**MAPK activated protein kinase 2 (MAPKAPK2), Sus scrofa [ENSSSCP00000016592]**

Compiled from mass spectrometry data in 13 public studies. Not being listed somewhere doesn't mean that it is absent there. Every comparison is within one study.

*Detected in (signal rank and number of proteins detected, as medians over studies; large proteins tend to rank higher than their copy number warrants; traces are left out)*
- right ventricle [#1500 of 5000 (1 study)]
- left atrium [#1600 of 5200 (1 study)]
- left ventricle [#1600 of 5000 (1 study)]
- right atrium [#1700 of 5200 (1 study)]
- skeletal muscle [#1700 of 3000 (1 study)]
- heart left ventricle [#1900 of 3500 (1 study)]
- pancreatic ductal organoids [#3100 of 8300 (1 study)]
- longissimus dorsi muscle [#2400 of 5100 (1 study)]
- pancreas [#2800 of 6500 (2 studies, 2500 to 3200)]
- peripheral blood mononuclear cells [#2000 of 2800 (1 study)]
- granulosa cells [#2500 of 4300 (1 study)]
- anterior pituitary cells [#3300 of 6400 (1 study)]
- lung [#3200 of 6100 (1 study)]
- pituitary gland [#3400 of 6400 (1 study)]
- endometrium [#3100 of 5100 (1 study)]